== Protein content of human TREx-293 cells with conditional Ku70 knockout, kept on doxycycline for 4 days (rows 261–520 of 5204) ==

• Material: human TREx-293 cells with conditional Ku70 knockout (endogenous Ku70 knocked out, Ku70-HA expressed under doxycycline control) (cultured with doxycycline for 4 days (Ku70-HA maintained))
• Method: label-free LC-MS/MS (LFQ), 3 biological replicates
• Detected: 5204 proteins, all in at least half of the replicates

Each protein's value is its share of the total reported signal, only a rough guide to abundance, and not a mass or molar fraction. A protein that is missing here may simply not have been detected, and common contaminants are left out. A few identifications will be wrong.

• THO complex subunit 4 (ALYREF): 0.078%
• Heterogeneous nuclear ribonucleoprotein F (HNRNPF): 0.077%
• Lactoylglutathione lyase (GLO1): 0.077%
• Leukotriene A-4 hydrolase (LTA4H): 0.077%
• Large ribosomal subunit protein eL24 (RPL24): 0.077%
• Leucine-rich repeat-containing protein 59 (LRRC59): 0.077%
• Nuclear migration protein nudC (NUDC): 0.077%
• Ubiquitin-conjugating enzyme E2 N (UBE2N): 0.076%
• Large ribosomal subunit protein eL15 (RPL15): 0.076%
• Splicing factor U2AF 65 kDa subunit (U2AF2): 0.076%
• Serine-threonine kinase receptor-associated protein (STRAP): 0.076%
• Inosine-5'-monophosphate dehydrogenase 2 (IMPDH2): 0.076%
• ELAV-like protein 1 (ELAVL1): 0.076%
• Large ribosomal subunit protein uL2 (RPL8): 0.075%
• Carbonyl reductase [NADPH] 1 (CBR1): 0.075%
• Filamin-B (FLNB): 0.075%
• Small ribosomal subunit protein eS10 (RPS10): 0.075%
• Heat shock protein 105 kDa (HSPH1): 0.075%
• Lupus La protein (SSB): 0.074%
• Citrate synthase, mitochondrial (CS): 0.073%
• 26S proteasome non-ATPase regulatory subunit 11 (PSMD11): 0.073%
• Methionine--tRNA ligase, cytoplasmic (MARS1): 0.073%
• Glutamine--tRNA ligase (QARS1): 0.072%
• Large ribosomal subunit protein eL22 (RPL22): 0.072%
• DNA damage-binding protein 1 (DDB1): 0.072%
• Epiplakin (EPPK1): 0.072%
• 14-3-3 protein beta/alpha (YWHAB): 0.071%
• Rho GDP-dissociation inhibitor 1 (ARHGDIA): 0.071%
• Isoleucine--tRNA ligase, cytoplasmic (IARS1): 0.07%
• Dolichyl-diphosphooligosaccharide--protein glycosyltransferase subunit 2 (RPN2): 0.07%
• Coatomer subunit alpha (COPA): 0.07%
• Chromobox protein homolog 3 (CBX3): 0.07%
• Nucleoside diphosphate kinase B (NME2): 0.07%
• Protein disulfide-isomerase A6 (PDIA6): 0.07%
• Large ribosomal subunit protein bL12m (MRPL12): 0.069%
• Poly(rC)-binding protein 1 (PCBP1): 0.069%
• Multifunctional protein CAD (CAD): 0.069%
• Serine/arginine-rich splicing factor 3 (SRSF3): 0.069%
• DNA replication licensing factor MCM4 (MCM4): 0.068%
• Large ribosomal subunit protein uL22 (RPL17): 0.068%
• Nucleoprotein TPR (TPR): 0.068%
• Hsc70-interacting protein (ST13/ST13P5/ST13P4): 0.067%
• SUMO-activating enzyme subunit 2 (UBA2): 0.067%
• Proteasome subunit alpha type-5 (PSMA5): 0.067%
• Myb-binding protein 1A (MYBBP1A): 0.067%
• Chromodomain-helicase-DNA-binding protein 4 (CHD4): 0.067%
• Delta-1-pyrroline-5-carboxylate synthase (ALDH18A1): 0.067%
• Polyadenylate-binding protein 4 (PABPC4): 0.067%
• Annexin A5 (ANXA5): 0.066%
• ATP-dependent RNA helicase DHX15 (DHX15): 0.066%
• Macrophage migration inhibitory factor (MIF): 0.066%
• Protein DEK (DEK): 0.066%
• DNA replication licensing factor MCM2 (MCM2): 0.065%
• Keratin, type II cytoskeletal 8 (KRT8): 0.065%
• Thioredoxin (TXN): 0.065%
• Serine/arginine-rich splicing factor 1 (SRSF1): 0.064%
• Kinesin-1 heavy chain (KIF5B): 0.064%
• Eukaryotic translation initiation factor 3 subunit C (EIF3C/EIF3CL): 0.064%
• DNA replication licensing factor MCM3 (MCM3): 0.064%
• Splicing factor 3A subunit 1 (SF3A1): 0.064%
• Alanine--tRNA ligase, cytoplasmic (AARS1): 0.064%
• Eukaryotic translation initiation factor 3 subunit L (EIF3L): 0.064%
• ADP/ATP translocase 2 (SLC25A5): 0.064%
• Arginine--tRNA ligase, cytoplasmic (RARS1): 0.063%
• Peroxiredoxin-4 (PRDX4): 0.063%
• Pre-mRNA-processing factor 19 (PRPF19): 0.063%
• Heat shock 70 kDa protein 6 (HSPA6): 0.063%
• Hypoxanthine-guanine phosphoribosyltransferase (HPRT1): 0.062%
• 3-hydroxyacyl-CoA dehydrogenase type-2 (HSD17B10): 0.062%
• Eukaryotic translation initiation factor 2 subunit 1 (EIF2S1): 0.061%
• Proteasome subunit alpha type-7 (PSMA7): 0.061%
• Adenylyl cyclase-associated protein 1 (CAP1): 0.061%
• DNA replication licensing factor MCM5 (MCM5): 0.059%
• Dihydropyrimidinase-related protein 2 (DPYSL2): 0.059%
• Cold shock domain-containing protein E1 (CSDE1): 0.059%
• Microtubule-associated protein RP/EB family member 1 (MAPRE1): 0.058%
• AP-2 complex subunit beta (AP2B1): 0.058%
• Large ribosomal subunit protein eL14 (RPL14): 0.058%
• 26S proteasome non-ATPase regulatory subunit 1 (PSMD1): 0.058%
• Serine/arginine repetitive matrix protein 2 (SRRM2): 0.058%
• Leucine--tRNA ligase, cytoplasmic (LARS1): 0.057%
• Cytoskeleton-associated protein 4 (CKAP4): 0.057%
• Cell cycle and apoptosis regulator protein 2 (CCAR2): 0.057%
• Far upstream element-binding protein 1 (FUBP1): 0.057%
• Elongation factor 1-beta (EEF1B2): 0.057%
• Eukaryotic translation initiation factor 3 subunit I (EIF3I): 0.057%
• GMP synthase [glutamine-hydrolyzing] (GMPS): 0.057%
• 26S proteasome regulatory subunit 8 (PSMC5): 0.057%
• Small ribosomal subunit protein eS28 (RPS28): 0.057%
• Small ribosomal subunit protein eS21 (RPS21): 0.057%
• Phosphoribosylformylglycinamidine synthase (PFAS): 0.057%
• Importin-4 (IPO4): 0.057%
• DNA topoisomerase 1 (TOP1): 0.056%
• 26S proteasome non-ATPase regulatory subunit 3 (PSMD3): 0.056%
• Lysine--tRNA ligase (KARS1): 0.056%
• DNA repair nuclease/redox regulator APEX1 (APEX1): 0.056%
• Large ribosomal subunit protein uL13 (RPL13A): 0.056%
• Proteasome subunit alpha type-1 (PSMA1): 0.056%
• NADH-cytochrome b5 reductase 3 (CYB5R3): 0.056%
• Purine nucleoside phosphorylase (PNP): 0.055%
• Myosin regulatory light chain 12A (MYL12A/MYL12B/MYL9): 0.055%
• Non-selective voltage-gated ion channel VDAC3 (VDAC3): 0.055%
• Structural maintenance of chromosomes protein 3 (SMC3): 0.055%
• Fructose-bisphosphate aldolase C (ALDOC): 0.055%
• Translationally-controlled tumor protein (TPT1): 0.054%
• Tyrosine--tRNA ligase, cytoplasmic (YARS1): 0.054%
• Protein arginine N-methyltransferase 5 (PRMT5): 0.054%
• Large ribosomal subunit protein eL30 (RPL30): 0.054%
• Large ribosomal subunit protein uL24 (RPL26/RPL26L1): 0.053%
• Mitotic checkpoint protein BUB3 (BUB3): 0.053%
• Heterogeneous nuclear ribonucleoprotein D-like (HNRNPDL): 0.053%
• Transcription factor BTF3 (BTF3): 0.053%
• Plastin-2 (LCP1): 0.053%
• DNA replication licensing factor MCM6 (MCM6): 0.052%
• Very-long-chain (3R)-3-hydroxyacyl-CoA dehydratase 3 (HACD3): 0.052%
• Ran-specific GTPase-activating protein (RANBP1): 0.052%
• SWI/SNF-related matrix-associated actin-dependent regulator of chromatin subfamily A member 5 (SMARCA5): 0.052%
• Eukaryotic translation initiation factor 3 subunit E (EIF3E): 0.051%
• Importin-7 (IPO7): 0.051%
• Scaffold attachment factor B1 (SAFB): 0.051%
• 26S proteasome regulatory subunit 7 (PSMC2): 0.051%
• Histone H1.2 (H1-2): 0.05%
• Nuclear pore complex protein Nup155 (NUP155): 0.05%
• Hypoxia up-regulated protein 1 (HYOU1): 0.05%
• Hepatoma-derived growth factor (HDGF): 0.05%
• ATP-binding cassette sub-family E member 1 (ABCE1): 0.05%
• Chloride intracellular channel protein 1 (CLIC1): 0.05%
• Small ribosomal subunit protein eS24 (RPS24): 0.05%
• Proteasome subunit alpha type-6 (PSMA6): 0.05%
• ATP synthase peripheral stalk subunit OSCP, mitochondrial (ATP5PO): 0.05%
• Core histone macro-H2A.1 (MACROH2A1): 0.049%
• DnaJ homolog subfamily A member 1 (DNAJA1): 0.049%
• Acetyl-CoA acetyltransferase, mitochondrial (ACAT1): 0.049%
• Transcription elongation factor SPT5 (SUPT5H): 0.049%
• Protein RCC2 (RCC2): 0.049%
• Proteasome subunit beta type-1 (PSMB1): 0.049%
• RNA-splicing ligase RtcB homolog (RTCB): 0.049%
• Membrane-associated progesterone receptor component 1 (PGRMC1): 0.049%
• Structural maintenance of chromosomes protein 1A (SMC1A): 0.048%
• Stathmin (STMN1): 0.048%
• Thioredoxin domain-containing protein 5 (TXNDC5): 0.048%
• Replication protein A 70 kDa DNA-binding subunit (RPA1): 0.048%
• Poly(U)-binding-splicing factor PUF60 (PUF60): 0.048%
• Y-box-binding protein 3 (YBX3): 0.048%
• Malate dehydrogenase, cytoplasmic (MDH1): 0.048%
• Glutathione S-transferase omega-1 (GSTO1): 0.048%
• Eukaryotic translation initiation factor 2 subunit 2 (EIF2S2): 0.048%
• Serine/arginine-rich splicing factor 2 (SRSF2): 0.047%
• Signal recognition particle subunit SRP72 (SRP72): 0.047%
• Neutral amino acid transporter B(0) (SLC1A5): 0.047%
• Ubiquitin-associated protein 2-like (UBAP2L): 0.047%
• Small ribosomal subunit protein uS7 (RPS5): 0.047%
• Structural maintenance of chromosomes protein 2 (SMC2): 0.047%
• Ras-related protein Rab-7a (RAB7A): 0.047%
• Prelamin-A/C (LMNA): 0.047%
• 26S proteasome regulatory subunit 6A (PSMC3): 0.046%
• Glutamate dehydrogenase 1, mitochondrial (GLUD1): 0.046%
• Asparagine synthetase [glutamine-hydrolyzing] (ASNS): 0.046%
• Cytoskeleton-associated protein 5 (CKAP5): 0.046%
• Serpin H1 (SERPINH1): 0.046%
• Glutaredoxin-3 (GLRX3): 0.046%
• S-adenosylmethionine synthase isoform type-2 (MAT2A): 0.046%
• WD repeat-containing protein 1 (WDR1): 0.046%
• B-cell receptor-associated protein 31 (BCAP31): 0.046%
• Transaldolase (TALDO1): 0.046%
• Vigilin (HDLBP): 0.045%
• KH domain-containing, RNA-binding, signal transduction-associated protein 1 (KHDRBS1): 0.045%
• Enoyl-CoA hydratase, mitochondrial (ECHS1): 0.045%
• Small ribosomal subunit protein eS12 (RPS12): 0.045%
• 26S proteasome regulatory subunit 6B (PSMC4): 0.045%
• 26S proteasome non-ATPase regulatory subunit 2 (PSMD2): 0.045%
• 14-3-3 protein theta (YWHAQ): 0.045%
• Eukaryotic translation initiation factor 3 subunit F (EIF3F): 0.045%
• Pericentriolar material 1 protein (PCM1): 0.044%
• Phosphoserine aminotransferase (PSAT1): 0.044%
• Coatomer subunit beta (COPB1): 0.044%
• E3 ubiquitin-protein ligase HUWE1 (HUWE1): 0.044%
• Dolichyl-diphosphooligosaccharide--protein glycosyltransferase 48 kDa subunit (DDOST): 0.044%
• E3 SUMO-protein ligase RanBP2 (RANBP2): 0.044%
• Basigin (BSG): 0.044%
• Ras-related protein Rab-5C (RAB5C): 0.044%
• Heterogeneous nuclear ribonucleoprotein U-like protein 1 (HNRNPUL1): 0.044%
• Small ribosomal subunit protein eS26 (RPS26/RPS26P11): 0.043%
• Transportin-1 (TNPO1): 0.043%
• Adenine phosphoribosyltransferase (APRT): 0.043%
• Ribonucleoside-diphosphate reductase large subunit (RRM1): 0.043%
• Sodium/potassium-transporting ATPase subunit beta-3 (ATP1B3): 0.043%
• Small ribosomal subunit protein eS27 (RPS27): 0.043%
• Keratin, type I cytoskeletal 18 (KRT18): 0.043%
• Tubulin-specific chaperone A (TBCA): 0.043%
• MICOS complex subunit MIC60 (IMMT): 0.043%
• Programmed cell death 6-interacting protein (PDCD6IP): 0.043%
• Peptidyl-prolyl cis-trans isomerase FKBP3 (FKBP3): 0.043%
• Serine/threonine-protein phosphatase 2A 55 kDa regulatory subunit B alpha isoform (PPP2R2A): 0.043%
• Eukaryotic translation initiation factor 6 (EIF6): 0.043%
• Cytochrome c oxidase subunit 4 isoform 1, mitochondrial (COX4I1): 0.042%
• Lamin-B2 (LMNB2): 0.042%
• Ras-related protein Rab-11B (RAB11B): 0.042%
• Sideroflexin-1 (SFXN1): 0.041%
• Eukaryotic translation initiation factor 4H (EIF4H): 0.041%
• Asparagine--tRNA ligase, cytoplasmic (NARS1): 0.041%
• BTB/POZ domain-containing protein KCTD12 (KCTD12): 0.041%
• Apoptosis-inducing factor 1, mitochondrial (AIFM1): 0.041%
• GTP-binding protein 4 (GTPBP4): 0.041%
• Copine-3 (CPNE3): 0.041%
• Bcl-2-associated transcription factor 1 (BCLAF1): 0.04%
• High mobility group protein B2 (HMGB2): 0.04%
• Probable ATP-dependent RNA helicase DDX46 (DDX46): 0.04%
• Nucleolar protein 56 (NOP56): 0.04%
• Mitochondrial import receptor subunit TOM22 homolog (TOMM22): 0.04%
• Transferrin receptor protein 1 (TFRC): 0.04%
• Nuclear autoantigenic sperm protein (NASP): 0.04%
• Serine/arginine-rich splicing factor 6 (SRSF6): 0.04%
• General transcription factor II-I (GTF2I): 0.04%
• Nuclear pore complex protein Nup93 (NUP93): 0.04%
• Large ribosomal subunit protein eL20 (RPL18A): 0.04%
• Eukaryotic translation initiation factor 3 subunit D (EIF3D): 0.04%
• Phenylalanine--tRNA ligase alpha subunit (FARSA): 0.039%
• Vacuolar protein sorting-associated protein 35 (VPS35): 0.039%
• Adenylosuccinate synthetase isozyme 2 (ADSS2): 0.039%
• Tubulin beta-8 chain (TUBB8/TUBB8B): 0.039%
• Cytochrome b-c1 complex subunit 2, mitochondrial (UQCRC2): 0.039%
• Septin-2 (SEPTIN2): 0.039%
• Tubulin--tyrosine ligase-like protein 12 (TTLL12): 0.039%
• Ribosomal RNA processing protein 1 homolog B (RRP1B): 0.039%
• 28S rRNA (cytosine(4447)-C(5))-methyltransferase (NOP2): 0.038%
• Calumenin (CALU): 0.038%
• Regulator of nonsense transcripts 1 (UPF1): 0.038%
• Ubiquitin carboxyl-terminal hydrolase 5 (USP5): 0.038%
• CTP synthase 1 (CTPS1): 0.038%
• SUMO-activating enzyme subunit 1 (SAE1): 0.038%
• Caprin-1 (CAPRIN1): 0.038%
• U1 small nuclear ribonucleoprotein 70 kDa (SNRNP70): 0.038%
• Acidic leucine-rich nuclear phosphoprotein 32 family member A (ANP32A): 0.038%
• S-formylglutathione hydrolase (ESD): 0.038%
• Exportin-5 (XPO5): 0.038%
• Small nuclear ribonucleoprotein Sm D1 (SNRPD1): 0.038%
• Far upstream element-binding protein 3 (FUBP3): 0.038%
• Regulator of chromosome condensation (RCC1): 0.038%
• Double-stranded RNA-binding protein Staufen homolog 1 (STAU1): 0.038%
• Splicing factor 3A subunit 3 (SF3A3): 0.038%
• Nucleolar protein 58 (NOP58): 0.038%
• Serine/threonine-protein phosphatase PP1-alpha catalytic subunit (PPP1CA): 0.037%
• Cell division cycle 5-like protein (CDC5L): 0.037%
• N-alpha-acetyltransferase 15, NatA auxiliary subunit (NAA15): 0.037%
• Delta(14)-sterol reductase LBR (LBR): 0.037%
• Serine/arginine-rich splicing factor 7 (SRSF7): 0.037%
• Ribosomal L1 domain-containing protein 1 (RSL1D1): 0.037%
• Acetyl-CoA acetyltransferase, cytosolic (ACAT2): 0.037%
• Heterogeneous nuclear ribonucleoprotein A/B (HNRNPAB): 0.037%
• Single-stranded DNA-binding protein, mitochondrial (SSBP1): 0.037%
• Adenosine 5'-monophosphoramidase HINT1 (HINT1): 0.037%
• Proteasome activator complex subunit 3 (PSME3): 0.037%
• 26S proteasome regulatory subunit 4 (PSMC1): 0.037%
• Exosome complex exonuclease RRP44 (DIS3): 0.037%
• Large ribosomal subunit protein eL38 (RPL38): 0.036%
• Probable ATP-dependent RNA helicase DDX6 (DDX6): 0.036%
• Large ribosomal subunit protein eL34 (RPL34): 0.036%
• Dynactin subunit 2 (DCTN2): 0.036%
• ATP-binding cassette sub-family F member 1 (ABCF1): 0.036%